## PA1597, Dienelactone hydrolase domain-containing protein in Pseudomonas aeruginosa [Q9I3C4]

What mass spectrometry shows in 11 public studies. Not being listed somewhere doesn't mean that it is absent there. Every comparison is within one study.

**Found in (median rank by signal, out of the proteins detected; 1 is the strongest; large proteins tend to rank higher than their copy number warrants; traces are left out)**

- cultured cells	#1000 of 2800 (9 studies, middle half 800 to 1200)
- cultured cells (Pseudomonas aeruginosa with Pseudomonas phage phiKZ)	#1500 of 3000 (2 studies, 1500 to 1600)
- cultured cells (Pseudomonas aeruginosa with Pseudomonas phage WCHPA-P1)	#1700 of 3400 (1 study)
- intracellular in epithelial cells (Pseudomonas aeruginosa with Homo sapiens)	#2300 of 4200 (1 study)

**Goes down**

- carbenicillin (4 h) vs untreated 4 h control, in Pseudomonas aeruginosa clinical isolate LESB58 grown in cation-adjusted Mueller-Hinton broth: 1.6× (n=4)